Nonsense-mediated mRNA decay factor (Smg7) in Rattus norvegicus

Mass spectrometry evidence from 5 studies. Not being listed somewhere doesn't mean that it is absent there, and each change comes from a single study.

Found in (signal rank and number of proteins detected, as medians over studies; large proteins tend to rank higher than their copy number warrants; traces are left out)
frontal cortex: rank 3700 of 6700 (1 study)
cultured neuronal cells: rank 3800 of 6300 (1 study)
primitive heart tube: rank 4200 of 7100 (1 study)
heart primordium: rank 4400 of 7200 (1 study)
INS-1E cells: rank 6900 of 10000 (1 study)

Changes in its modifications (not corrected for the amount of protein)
S780 phosphorylation (A0A0U1RRS5): rat cardiac cells in an in vitro model of myocardial hypertrophy and fibrosis; myocardial hypertrophy and fibrosis model vs control: 1.8× higher (n=3)